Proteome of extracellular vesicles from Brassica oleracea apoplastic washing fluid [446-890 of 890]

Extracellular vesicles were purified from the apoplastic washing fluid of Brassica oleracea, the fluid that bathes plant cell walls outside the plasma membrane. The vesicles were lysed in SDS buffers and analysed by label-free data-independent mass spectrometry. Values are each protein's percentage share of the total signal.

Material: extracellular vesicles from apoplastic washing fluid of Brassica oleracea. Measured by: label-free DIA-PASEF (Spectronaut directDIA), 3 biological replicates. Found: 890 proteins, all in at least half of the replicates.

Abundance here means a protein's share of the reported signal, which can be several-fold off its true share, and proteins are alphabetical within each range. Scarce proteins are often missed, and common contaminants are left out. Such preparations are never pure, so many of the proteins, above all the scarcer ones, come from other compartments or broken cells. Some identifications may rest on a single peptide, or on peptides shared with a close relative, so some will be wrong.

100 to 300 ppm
11271709, ATP synthase subunit alpha, mitochondrial
A0A0D2ZPE6, Tonoplast intrinsic protein
A0A0D2ZPS4, Uncharacterized protein
A0A0D2ZQT2, Uncharacterized protein
A0A0D2ZXN0, AB hydrolase-1 domain-containing protein
A0A0D2ZZ97, Dehydrin
A0A0D3A1Z8, glucan endo-1,3-beta-D-glucosidase
A0A0D3A2B0, Uncharacterized protein
A0A0D3A2L0, Serine hydroxymethyltransferase
A0A0D3A4H8, GH18 domain-containing protein
A0A0D3A4K8, Plasma membrane-associated cation-binding protein 1
A0A0D3A4W1, Enoyl reductase (ER) domain-containing protein
A0A0D3A4Z4, Peptide-methionine (R)-S-oxide reductase
A0A0D3A5K7, Pectate lyase superfamily protein domain-containing protein
A0A0D3A7H6, Acyl-coenzyme A oxidase
A0A0D3A802, BAHD acyltransferase
A0A0D3A874, Alpha-amylase
A0A0D3AAX8, dihydroxy-acid dehydratase
A0A0D3AB39, Glycoside hydrolase family 31 N-terminal domain-containing protein
A0A0D3AC61, DUF6817 domain-containing protein
A0A0D3ACW4, Stress-response A/B barrel domain-containing protein
A0A0D3ADJ5, Peptide-N4-(N-acetyl-beta-glucosaminyl)asparagine amidase A
A0A0D3ADT8, RNA helicase
A0A0D3AEI6, Clathrin heavy chain
A0A0D3AEU1, Cell division cycle protein 48 homolog
A0A0D3AEU3, Adenosine kinase
A0A0D3AFH6, Sm domain-containing protein
A0A0D3AFV4, UTP--glucose-1-phosphate uridylyltransferase
A0A0D3AHD8, pyridoxal 5'-phosphate synthase (glutamine hydrolyzing)
A0A0D3AHX2, MPN domain-containing protein
A0A0D3AI66, Succinate--CoA ligase
A0A0D3AIB0, Uncharacterized protein
A0A0D3AIC1, Pectinesterase
A0A0D3AIC7, PCI domain-containing protein
A0A0D3AIV0, ADP/ATP translocase
A0A0D3AJG6, glutathione transferase
A0A0D3AJJ5, phosphoglucomutase (alpha-D-glucose-1,6-bisphosphate-dependent)
A0A0D3AKA3, Aldehyde oxidase
A0A0D3AKQ1, Protein disulfide-isomerase
A0A0D3AL91, Malate dehydrogenase
A0A0D3ANA8, Glutaredoxin-dependent peroxiredoxin
A0A0D3ASN3, ATP synthase gamma chain, chloroplastic
A0A0D3ASS6, Monocopper oxidase-like protein SKU5
A0A0D3AZ09, Ubiquitin-like protease family profile domain-containing protein
A0A0D3AZJ2, Adenosine kinase
A0A0D3B0A4, Alpha-galactosidase
A0A0D3B1X7, ATP-dependent (S)-NAD(P)H-hydrate dehydratase
A0A0D3B2P6, UDP-glucuronate decarboxylase
A0A0D3B3F9, Thiamine thiazole synthase, chloroplastic
A0A0D3B4A6, glutathione transferase
A0A0D3B4P8, Caleosin
A0A0D3B5B9, Translin family protein
A0A0D3B5C8, Uncharacterized protein
A0A0D3B672, glutamate synthase (ferredoxin)
A0A0D3B6E0, 14-3-3 domain-containing protein
A0A0D3B6J1, Chitin-binding type-1 domain-containing protein
A0A0D3B771, glutathione transferase
A0A0D3B7B5, Uncharacterized protein
A0A0D3B8D1, Glycosyl hydrolase family 13 catalytic domain-containing protein
A0A0D3B8M5, F-box domain-containing protein
A0A0D3B9F1, 14-3-3 domain-containing protein
A0A0D3B9P3, Barwin domain-containing protein
A0A0D3BBN6, TCTP domain-containing protein
A0A0D3BD95, peptidylprolyl isomerase
A0A0D3BDN3, Proline iminopeptidase
A0A0D3BEA0, Thioredoxin reductase
A0A0D3BEN2, oxoglutarate dehydrogenase (succinyl-transferring)
A0A0D3BET0, 14-3-3 domain-containing protein
A0A0D3BF46, fructose-bisphosphatase
A0A0D3BFA9, Histidinol dehydrogenase, chloroplastic
A0A0D3BFB2, Ultraviolet-B receptor UVR8
A0A0D3BFB4, Glucosidase II subunit alpha
A0A0D3BG01, Calnexin homolog
A0A0D3BHU5, Malate dehydrogenase
A0A0D3BJ03, Pyruvate dehydrogenase E1 component subunit beta
A0A0D3BJ42, CSC1-like protein ERD4
A0A0D3BJA1, Nucleoside phosphorylase domain-containing protein
A0A0D3BJB3, Fructose-bisphosphate aldolase
A0A0D3BMX6, Amine oxidase
A0A0D3BN83, Beta-amylase
A0A0D3BN92, RuBisCO large subunit-binding protein subunit beta, chloroplastic
A0A0D3BNK6, protein disulfide-isomerase
A0A0D3BNP5, Pectin acetylesterase
A0A0D3BPQ5, Neprosin domain-containing protein
A0A0D3BQ71, Remorin C-terminal domain-containing protein
A0A0D3BQ83, Aquaporin
A0A0D3BR39, NADP-dependent oxidoreductase domain-containing protein
A0A0D3BSR4, WIT1/2 N-terminal helical bundle domain-containing protein
A0A0D3BTM0, E1 ubiquitin-activating enzyme
A0A0D3BUR1, Cysteine protease
A0A0D3BW05, Peptidase M1 leukotriene A4 hydrolase/aminopeptidase C-terminal domain-containing protein
A0A0D3BXN0, Amidohydrolase 3 domain-containing protein
A0A0D3BZ38, Carboxypeptidase
A0A0D3BZC1, Beta-glucosidase
A0A0D3BZM6, 14-3-3 domain-containing protein
A0A0D3C0M9, Metal-dependent protein hydrolase
A0A0D3C0Y4, Triosephosphate isomerase, chloroplastic
A0A0D3C1J2, MATH domain-containing protein
A0A0D3C1R3, Small ribosomal subunit protein uS2
A0A0D3C239, FMP27 GFWDK domain-containing protein
A0A0D3C261, PITH domain-containing protein
A0A0D3C2H3, alpha-L-fucosidase
A0A0D3C399, Aspartate aminotransferase
A0A0D3C468, FAD-binding PCMH-type domain-containing protein
A0A0D3C5W0, Phospholipase A1
A0A0D3C666, Water stress and hypersensitive response domain-containing protein
A0A0D3C6Q7, fumarate hydratase
A0A0D3C734, Germin-like protein
A0A0D3C872, 2-oxoadipate dioxygenase/decarboxylase
A0A0D3C912, glutathione transferase
A0A0D3C9K1, NAD(P)-binding domain-containing protein
A0A0D3C9Q0, transaldolase
A0A0D3CAK1, H(+)-exporting diphosphatase
A0A0D3CAN6, Heat shock 70 kDa protein
A0A0D3CB04, alanine transaminase
A0A0D3CC61, Dipeptidylpeptidase IV N-terminal domain-containing protein
A0A0D3CCN0, Pectinesterase inhibitor domain-containing protein
A0A0D3CCT0, Aldehyde dehydrogenase domain-containing protein
A0A0D3CE30, Glucose-1-phosphate adenylyltransferase
A0A0D3CH81, Prefoldin subunit 2
A0A0D3CHG0, Glycosyltransferase
A0A0D3CKS7, Phosphoglycerate kinase
A0A0D3CKV5, Cysteine proteinase inhibitor
A0A0D3CMF0, Glutaredoxin-dependent peroxiredoxin
A0A0D3CML4, Xaa-Pro aminopeptidase P
A0A0D3CN62, Inositol-1-monophosphatase
A0A0D3CN76, DJ-1/PfpI domain-containing protein
A0A0D3CP65, Tryptophan synthase beta chain-like PALP domain-containing protein
A0A0D3CPP3, Alanyl-transfer RNA synthetases family profile domain-containing protein
A0A0D3CQ74, Thioredoxin domain-containing protein
A0A0D3CQA0, 3-oxoacyl-[acyl-carrier-protein] reductase
A0A0D3CQQ7, Metallo-beta-lactamase domain-containing protein
A0A0D3CS77, PPIase cyclophilin-type domain-containing protein
A0A0D3CTI7, Pyruvate kinase
A0A0D3CVI5, Uncharacterized protein
A0A0D3CVU7, Proteasome subunit alpha type
A0A0D3CVY0, V-type proton ATPase catalytic subunit A
A0A0D3CX57, CRAL-TRIO domain-containing protein
A0A0D3CYA2, Fe/B12 periplasmic-binding domain-containing protein
A0A0D3CYL6, lactoylglutathione lyase
A0A0D3D0Q3, Glucose/Sorbosone dehydrogenase domain-containing protein
A0A0D3D2T1, Plasma membrane ATPase
A0A0D3D518, Uncharacterized protein
A0A0D3D6C6, NTF2 domain-containing protein
A0A0D3D7E8, MBD domain-containing protein
A0A0D3D8X0, Tubulin beta chain
A0A0D3D8Y4, Epithiospecifier protein
A0A0D3DBR3, Glucose-1-phosphate adenylyltransferase
A0A0D3DD33, Probable 6-phosphogluconolactonase
A0A0D3DDD7, ATP-dependent Clp protease proteolytic subunit
A0A0D3DF35, GST C-terminal domain-containing protein
A0A0D3DF71, tripeptidyl-peptidase II
A0A0D3DIE9, Fructose-bisphosphate aldolase
A0A0D3DIG7, Peptidyl-prolyl cis-trans isomerase
A0A0D3DJE7, NAD-dependent epimerase/dehydratase domain-containing protein
A0A0D3DKC4, fructose-bisphosphatase
A0A0D3DL36, Purple acid phosphatase
A0A0D3DLM4, Purple acid phosphatase
A0A0D3DLN8, Methanethiol oxidase
A0A0D3DLP4, Methanethiol oxidase
A0A0D3DLP8, Glycosyltransferase
A0A0D3DNJ4, Uncharacterized protein
A0A0D3DNR9, phosphoglycerate mutase (2,3-diphosphoglycerate-independent)
A0A0D3DNZ7, Pyruvate phosphate dikinase AMP/ATP-binding domain-containing protein
A0A0D3DP87, Uncharacterized protein
A0A0D3DPA5, aspartate-semialdehyde dehydrogenase
A0A0D3DQ36, Uncharacterized protein
A0A0D3DQH5, sulfate adenylyltransferase
A0A0D3DQV0, LysM domain-containing protein
A0A0D3DR99, Aldehyde dehydrogenase domain-containing protein
A0A0D3DSP6, GS catalytic domain-containing protein
A0A0D3DTJ5, Peptidyl-prolyl cis-trans isomerase
A0A0D3DUQ3, Proteasome subunit beta
A0A0D3DUS8, Remorin C-terminal domain-containing protein
A0A0D3DVX5, Sinapoylglucose:choline sinapoyltransferase
A0A0D3DXV6, Aspartic proteinase
A0A0D3E006, Sucrose synthase
A0A0D3E015, Uncharacterized protein
A0A0D3E1R0, Enoyl reductase (ER) domain-containing protein
A0A0D3E225, glutamate-1-semialdehyde 2,1-aminomutase
A0A0D3E2S9, Bifunctional inhibitor/plant lipid transfer protein/seed storage helical domain-containing protein
A0A0D3E3W5, Serine/threonine-protein kinase BSK
A0A0D3E5U4, Calreticulin
A0A0D3EBD1, glycerophosphodiester phosphodiesterase
A0A0D3EBU0, glucan endo-1,3-beta-D-glucosidase
A0A0D3ECA8, glucan endo-1,3-beta-D-glucosidase
A0A0D3EDC5, Alkaline/neutral invertase
A0A0D3EE20, NAD-dependent epimerase/dehydratase domain-containing protein
A0A0D3EEL1, 5-methyltetrahydropteroyltriglutamate--homocysteine S-methyltransferase
A0A0D3EGC8, Peptidase A1 domain-containing protein
A0A0D3EGV8, Succinate--CoA ligase
A0A0D3EH00, Heparanase-like protein 1
A0A0D3EH74, ribulose-phosphate 3-epimerase
A0A0D3EHD9, thioredoxin-dependent peroxiredoxin
A0A0D3EHU5, assimilatory sulfite reductase (ferredoxin)
A0A0D3EHZ6, glutamate synthase (ferredoxin)
A0A0D3EID2, NAD(P)-binding domain-containing protein
PURA, Adenylosuccinate synthetase, chloroplastic

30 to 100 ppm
A0A0D2ZQT3, Myb-like domain-containing protein
A0A0D2ZV86, Purple acid phosphatase
A0A0D3A200, Coatomer subunit gamma
A0A0D3A2C4, NAD-dependent epimerase/dehydratase domain-containing protein
A0A0D3A2D6, Legumain prodomain domain-containing protein
A0A0D3A371, Cation-transporting P-type ATPase N-terminal domain-containing protein
A0A0D3A376, HP domain-containing protein
A0A0D3A461, Cell wall hydroxyproline-rich glycoprotein
A0A0D3A5X5, Uncharacterized protein
A0A0D3A627, PCI domain-containing protein
A0A0D3A685, Monocopper oxidase-like protein SKS1
A0A0D3A7F2, Cupin type-2 domain-containing protein
A0A0D3A7J8, Heat shock 70 kDa protein 17
A0A0D3A857, Acireductone dioxygenase
A0A0D3A8A4, Peptidase M24 domain-containing protein
A0A0D3A8G0, AB hydrolase-1 domain-containing protein
A0A0D3A9Z7, Uncharacterized protein
A0A0D3AEG7, Small nuclear ribonucleoprotein G
A0A0D3AER2, Carboxypeptidase
A0A0D3AFN9, 40S ribosomal protein S16
A0A0D3AHI6, GST N-terminal domain-containing protein
A0A0D3AIB9, Pectinesterase
A0A0D3AJ60, Peroxidase
A0A0D3AKS2, cathepsin H
A0A0D3ALH5, glucose-6-phosphate 1-epimerase
A0A0D3AMC7, Probable bifunctional methylthioribulose-1-phosphate dehydratase/enolase-phosphatase E1
A0A0D3ANC0, glucan endo-1,3-beta-D-glucosidase
A0A0D3ARF8, 14-3-3 domain-containing protein
A0A0D3ARG0, Glutathione S-transferase
A0A0D3AXF1, thioglucosidase
A0A0D3AXH6, MATH domain-containing protein
A0A0D3AY78, Ribulose-phosphate 3-epimerase
A0A0D3AZ77, Peptidase C1A papain C-terminal domain-containing protein
A0A0D3AZR0, ACT domain-containing protein ACR
A0A0D3B050, Glutamate dehydrogenase
A0A0D3B0C0, Pyruvate kinase
A0A0D3B0D5, Uncharacterized protein
A0A0D3B0D7, inorganic diphosphatase
A0A0D3B0I6, oligopeptidase A
A0A0D3B0W7, Peptidyl-prolyl cis-trans isomerase
A0A0D3B255, Sucrose synthase
A0A0D3B2W3, Lipocalin/cytosolic fatty-acid binding domain-containing protein
A0A0D3B305, glucose-6-phosphate 1-epimerase
A0A0D3B382, 4-hydroxy-4-methyl-2-oxoglutarate aldolase
A0A0D3B420, Clp R domain-containing protein
A0A0D3B4I1, BZIP domain-containing protein
A0A0D3B544, Thioredoxin domain-containing protein
A0A0D3B5A5, Tonoplast intrinsic protein
A0A0D3B5A9, S-adenosylmethionine synthase
A0A0D3B5M0, alanine--glyoxylate transaminase
A0A0D3B6A3, HP domain-containing protein
A0A0D3B844, Uncharacterized protein
A0A0D3B8Y1, Nitrogen regulatory protein P-II homolog
A0A0D3B9B5, non-specific serine/threonine protein kinase
A0A0D3BB64, Uncharacterized protein
A0A0D3BBP6, Dihydrolipoyl dehydrogenase
A0A0D3BCI3, alpha-1,2-Mannosidase
A0A0D3BCR6, Prefoldin subunit 2
A0A0D3BF93, 3'(2'),5'-bisphosphate nucleotidase
A0A0D3BFB6, Beta-galactosidase
A0A0D3BFC9, Pyruvate kinase
A0A0D3BFH1, Nucleoside diphosphate kinase
A0A0D3BHV2, Serine aminopeptidase S33 domain-containing protein
A0A0D3BID2, NTF2 domain-containing protein
A0A0D3BIR7, PCI domain-containing protein
A0A0D3BJC4, V-type proton ATPase subunit a
A0A0D3BMQ9, alpha-1,2-Mannosidase
A0A0D3BNG7, Kinesin motor domain-containing protein
A0A0D3BNH1, Pectinesterase
A0A0D3BNS7, Importin N-terminal domain-containing protein
A0A0D3BPF0, Citrate synthase
A0A0D3BQ24, Small ribosomal subunit protein uS15 N-terminal domain-containing protein
A0A0D3BR45, NADP-dependent oxidoreductase domain-containing protein
A0A0D3BR50, Protein kinase domain-containing protein
A0A0D3BR95, Small ribosomal subunit protein uS7 domain-containing protein
A0A0D3BRZ5, Leucine-rich repeat-containing N-terminal plant-type domain-containing protein
A0A0D3BSH8, Uncharacterized protein
A0A0D3BW80, beta-glucosidase
A0A0D3BWL2, transketolase
A0A0D3BYM7, Clathrin light chain
A0A0D3BZ03, Aconitase/3-isopropylmalate dehydratase large subunit alpha/beta/alpha domain-containing protein
A0A0D3BZB9, Phosphoglycolate phosphatase
A0A0D3BZJ3, pyridoxal kinase
A0A0D3BZT1, UDP-glucose 6-dehydrogenase
A0A0D3C007, Embryo surrounding factor 1 brassicaceae domain-containing protein
A0A0D3C0S8, Germin-like protein
A0A0D3C110, Acetyl-coenzyme A synthetase
A0A0D3C2A4, indole-3-acetaldehyde oxidase
A0A0D3C2E3, Ribosomal protein
A0A0D3C2F8, NAD-dependent epimerase/dehydratase domain-containing protein
A0A0D3C2G0, Carboxypeptidase
A0A0D3C2I5, Superoxide dismutase
A0A0D3C3H0, fructokinase
A0A0D3C3S3, 26S proteasome non-ATPase regulatory subunit 1 homolog
A0A0D3C3S7, Beta-galactosidase
A0A0D3C4F1, Ureidoglycolate hydrolase
A0A0D3C5K9, glutamate synthase (ferredoxin)
A0A0D3C5V0, Ferritin
A0A0D3C630, peptidylprolyl isomerase
A0A0D3C685, thioglucosidase
A0A0D3C6P9, Peptidase S9 prolyl oligopeptidase catalytic domain-containing protein
A0A0D3C7C1, coproporphyrinogen oxidase
A0A0D3C889, Glycosyltransferase
A0A0D3C8G5, NAD-dependent epimerase/dehydratase domain-containing protein
A0A0D3C8T8, Uncharacterized protein
A0A0D3C9A0, Receptor-like serine/threonine-protein kinase
A0A0D3CBH7, Thaumatin-like protein
A0A0D3CBS0, Dehydrin
A0A0D3CCT1, spermidine synthase
A0A0D3CDK7, Phosphoribulokinase
A0A0D3CEM8, alpha-1,2-Mannosidase
A0A0D3CEZ8, FAD-binding PCMH-type domain-containing protein
A0A0D3CJ69, 3,4-dihydroxy-2-butanone kinase
A0A0D3CJP6, Malonate--CoA ligase
A0A0D3CKK0, glucan endo-1,3-beta-D-glucosidase
A0A0D3CKM7, Uncharacterized protein
A0A0D3CKV4, Chitin-binding type-1 domain-containing protein
A0A0D3CLC4, Metallo-beta-lactamase domain-containing protein
A0A0D3CLV2, phosphoglycerate mutase (2,3-diphosphoglycerate-independent)
A0A0D3CLY9, Nitrile-specifier protein 5
A0A0D3CM29, glucan endo-1,3-beta-D-glucosidase
A0A0D3CNP2, Aminoacylase
A0A0D3CT05, Thioredoxin domain-containing protein
A0A0D3CTQ1, PI31 proteasome regulator N-terminal domain-containing protein
A0A0D3CTQ3, UspA domain-containing protein
A0A0D3CTX7, phosphoribosylformylglycinamidine cyclo-ligase
A0A0D3CUM7, Ketol-acid reductoisomerase
A0A0D3CUV7, Guanosine nucleotide diphosphate dissociation inhibitor
A0A0D3CUX3, Phosphoglycerate mutase family protein
A0A0D3CVA8, Pectate lyase superfamily protein domain-containing protein
A0A0D3CWE3, SKP1-like protein
A0A0D3CWE6, Malic enzyme
A0A0D3CZT1, UDP-glucose:glycoprotein glucosyltransferase
A0A0D3CZT6, WHY domain class transcription factor
A0A0D3D0L4, phosphoribosylformylglycinamidine synthase
A0A0D3D1M3, folate gamma-glutamyl hydrolase
A0A0D3D1P5, V-type proton ATPase catalytic subunit A
A0A0D3D1S2, Proteasome subunit alpha type
A0A0D3D1Z9, 3-isopropylmalate dehydrogenase
A0A0D3D2A0, Succinate--CoA ligase
A0A0D3D530, H(+)-transporting two-sector ATPase
A0A0D3D5Z6, Uncharacterized protein
A0A0D3D7D5, 14-3-3 domain-containing protein
A0A0D3DFT9, Histidine kinase/HSP90-like ATPase domain-containing protein
A0A0D3DH72, Coatomer subunit beta
A0A0D3DHM0, V-type proton ATPase subunit H
A0A0D3DHZ5, FAD-binding PCMH-type domain-containing protein
A0A0D3DI38, Phosphatidylinositol-specific phospholipase C X domain-containing protein
A0A0D3DJ62, 3-hydroxyisobutyryl-CoA hydrolase
A0A0D3DL35, Heparanase-like protein 3
A0A0D3DNQ7, Uncharacterized protein
A0A0D3DPE1, V-type proton ATPase subunit C
A0A0D3DPY5, Glutathione S-transferase
A0A0D3DR38, Aldehyde dehydrogenase domain-containing protein
A0A0D3DSX5, fructose-bisphosphatase
A0A0D3DV09, Pectin acetylesterase
A0A0D3DVG6, UTP-monosaccharide-1-phosphate uridylyltransferase
A0A0D3DVT5, AB hydrolase-1 domain-containing protein
A0A0D3DW15, Peroxidase
A0A0D3DWA5, Uncharacterized protein
A0A0D3DXW2, Aminomethyltransferase
A0A0D3DYI3, L-ascorbate peroxidase
A0A0D3DYX4, Peroxidase
A0A0D3DZV9, Peptidase C1A papain C-terminal domain-containing protein
A0A0D3E1G8, Peptidase S9 prolyl oligopeptidase catalytic domain-containing protein
A0A0D3E1S1, Calnexin homolog
A0A0D3E256, CN hydrolase domain-containing protein
A0A0D3E266, Fibronectin type III-like domain-containing protein
A0A0D3E271, Pectinesterase
A0A0D3E2C2, 14-3-3 domain-containing protein
A0A0D3E2R1, Ferredoxin--NADP reductase, chloroplastic
A0A0D3EA69, phosphoglucomutase (alpha-D-glucose-1,6-bisphosphate-dependent)
A0A0D3EAE6, Histidine kinase/HSP90-like ATPase domain-containing protein
A0A0D3EC36, glucose-6-phosphate 1-epimerase
A0A0D3ECS0, Oxysterol-binding protein
A0A0D3EEU7, glutathione transferase
A0A0D3EF45, 40S ribosomal protein S7
A0A0D3EG38, Uncharacterized protein
A0A0D3EGE9, Fibronectin type III-like domain-containing protein
A0A0D3EHR7, beta-glucosidase
A0A0D3EHV1, aspartyl aminopeptidase
A0A0D3EHX1, Pullulanase 1, chloroplastic

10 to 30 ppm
A0A0D2ZTG3, non-specific serine/threonine protein kinase
A0A0D2ZTM8, NADH-quinone oxidoreductase subunit D domain-containing protein
A0A0D2ZUM6, Aminotransferase class I/classII domain-containing protein
A0A0D2ZVZ4, Methylenetetrahydrofolate reductase
A0A0D2ZWG5, aminobutyraldehyde dehydrogenase
A0A0D3A220, Uncharacterized protein
A0A0D3A662, Superoxide dismutase
A0A0D3A7R3, Importin subunit alpha
A0A0D3ACB6, Cysteine protease
A0A0D3AEE4, MD-2-related lipid-recognition domain-containing protein
A0A0D3AEH8, DNA damage-binding protein 1
A0A0D3AJ76, UDP-glucose 6-dehydrogenase
A0A0D3AJB1, Serine aminopeptidase S33 domain-containing protein
A0A0D3AK04, Tubulin alpha chain
A0A0D3AL22, Serine/threonine-protein phosphatase
A0A0D3AMF7, Vacuolar protein sorting-associated protein 26A
A0A0D3AY81, Calnexin homolog
A0A0D3B024, Leucine-rich repeat-containing N-terminal plant-type domain-containing protein
A0A0D3B0N7, DUF8003 domain-containing protein
A0A0D3B1K1, Enoyl reductase (ER) domain-containing protein
A0A0D3B2Y6, Sialidase domain-containing protein
A0A0D3B6H0, Isocitrate lyase
A0A0D3B898, Monocopper oxidase-like protein SKU5
A0A0D3BDP1, EGF-like domain-containing protein
A0A0D3BEI7, Small nuclear ribonucleoprotein E
A0A0D3BFN2, Band 7 domain-containing protein
A0A0D3BGF3, Lipocalin/cytosolic fatty-acid binding domain-containing protein
A0A0D3BHQ0, beta-glucosidase
A0A0D3BJF0, NmrA-like domain-containing protein
A0A0D3BLE3, Coatomer subunit gamma
A0A0D3BPY9, Thylakoid lumenal 15 kDa protein 1, chloroplastic
A0A0D3BSV1, VOC domain-containing protein
A0A0D3C648, Cysteine synthase
A0A0D3C924, Neprosin PEP catalytic domain-containing protein
A0A0D3CE16, alpha-1,2-Mannosidase
A0A0D3CEM7, Prefoldin subunit 6
A0A0D3CF87, ACB domain-containing protein
A0A0D3CFN0, Uncharacterized protein
A0A0D3CJJ5, Glycosyltransferase
A0A0D3CL34, FAS1 domain-containing protein
A0A0D3CLN8, Pectate lyase
A0A0D3CNG9, Cystathionine gamma-synthase
A0A0D3D368, Large ribosomal subunit protein uL2 C-terminal domain-containing protein
A0A0D3D3A1, Vacuolar protein sorting-associated protein 35
A0A0D3D885, Acetyltransferase
A0A0D3D887, Phosphatidylinositol-specific phospholipase C X domain-containing protein
A0A0D3DA70, Protein kinase domain-containing protein
A0A0D3DC76, Prefoldin subunit 3
A0A0D3DDC7, Prefoldin subunit 5
A0A0D3DE18, Peptidase M24 domain-containing protein
A0A0D3DGR6, Glutathione hydrolase
A0A0D3DP73, glucan endo-1,3-beta-D-glucosidase
A0A0D3DS55, Thioredoxin domain-containing protein
A0A0D3DSG9, Fe2OG dioxygenase domain-containing protein
A0A0D3DTT9, Cystathionine beta-lyase
A0A0D3DVJ1, Phytocyanin domain-containing protein
A0A0D3DXT3, beta-fructofuranosidase
A0A0D3E205, Pectate lyase
A0A0D3E243, 3'(2'),5'-bisphosphate nucleotidase
A0A0D3E3J9, Phosphotransferase
A0A0D3E6G0, Eukaryotic translation initiation factor 3 subunit D
A0A0D3EDK0, Homoserine dehydrogenase
A0A0D3EE29, BTB domain-containing protein

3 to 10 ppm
A0A0D3A6Q3, glutamate--tRNA ligase
A0A0D3DXG6, Purple acid phosphatase